## Vaccinia virus OPG065 (RNA-binding protein OPG065)

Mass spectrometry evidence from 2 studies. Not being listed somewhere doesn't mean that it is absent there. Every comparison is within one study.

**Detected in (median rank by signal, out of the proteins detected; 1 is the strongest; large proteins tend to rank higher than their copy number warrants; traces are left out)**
  HFFF-TERT fibroblasts (Homo sapiens with Vaccinia virus)	rank 480 of 7200 (1 study)

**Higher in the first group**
  vaccinia virus 4 h vs 18 h mock [human HFFF-TERT fibroblasts]: 3.9-fold (n=3)
  vaccinia virus 6 h vs 18 h mock [human HFFF-TERT fibroblasts]: 8.1-fold (n=3)
  vaccinia virus 8 h vs 18 h mock [human HFFF-TERT fibroblasts]: 10-fold (n=3)
  vaccinia virus 12 h vs 18 h mock [human HFFF-TERT fibroblasts]: 13-fold (n=3); this study has 2 more such comparisons
  vvDD-IL15 vaccinia virus infection vs mock [human PANC-1 pancreatic carcinoma cells]: 5.6-fold (n=4)
  vvDD-IL2 vaccinia virus infection vs mock [human PANC-1 pancreatic carcinoma cells]: 4.9-fold (n=4)

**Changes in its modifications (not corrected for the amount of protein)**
  S10 phosphorylation (P21605): vvDD-IL2 vaccinia virus infection vs mock [human PANC-1 pancreatic carcinoma cells]: 3.5-fold higher (n=4)
  S100 phosphorylation (P21605): vvDD-IL2 vaccinia virus infection vs mock [human PANC-1 pancreatic carcinoma cells]: 7.2-fold higher (n=4)
  S93 phosphorylation (P21605): vvDD-IL2 vaccinia virus infection vs mock [human PANC-1 pancreatic carcinoma cells]: 26-fold higher (n=4)